# AS Sulfate adenylyltransferase, Entamoeba histolytica

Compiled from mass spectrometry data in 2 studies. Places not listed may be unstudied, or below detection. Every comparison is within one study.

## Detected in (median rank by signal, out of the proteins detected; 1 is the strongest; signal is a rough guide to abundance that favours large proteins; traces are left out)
• cultured cells — no. 230 of 1800 (1 study)
• 3D intestinal model (Homo sapiens with Entamoeba histolytica) — no. 720 of 1200 (1 study)

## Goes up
• Entamoeba histolytica infection vs uninfected, in 3D intestinal tissue model of human colon: quantified only in infected (n=3)